== Pseudomonas aeruginosa PA1240 (Probable enoyl-CoA hydratase/isomerase) [Q9I498] ==

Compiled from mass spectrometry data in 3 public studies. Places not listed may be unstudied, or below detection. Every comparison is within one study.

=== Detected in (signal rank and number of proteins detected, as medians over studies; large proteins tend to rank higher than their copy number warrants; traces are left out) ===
- cultured cells [no. 1800 of 3800 (2 studies, 1700 to 1900)]

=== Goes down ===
- Pseudomonas aeruginosa cultured in LB medium to early stationary phase; oxaborole-resistant mutant 10 vs wild type: 1.7x (n=4)
- Pseudomonas aeruginosa cultured in LB medium to early stationary phase; oxaborole-resistant mutant 11 vs wild type: 1.6x (n=4)
- Pseudomonas aeruginosa PAO1 cells; 10 µM D3 vs DMSO: 1.8x (n=4)